**Fjoh_1773 – Aminopeptidase N-like protein, Flavobacterium johnsoniae**

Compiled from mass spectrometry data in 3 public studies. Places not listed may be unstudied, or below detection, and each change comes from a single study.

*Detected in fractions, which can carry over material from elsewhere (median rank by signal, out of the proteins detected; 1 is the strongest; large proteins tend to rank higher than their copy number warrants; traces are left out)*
- cultured cells, culture medium  rank 180 of 1200 (1 study)
- cultured cells, soluble fraction  rank 320 of 2400 (1 study)
- cultured cells, outer membrane  rank 370 of 1800 (1 study)
- cultured cells, membranes  rank 370 of 1700 (2 studies, 330 to 410)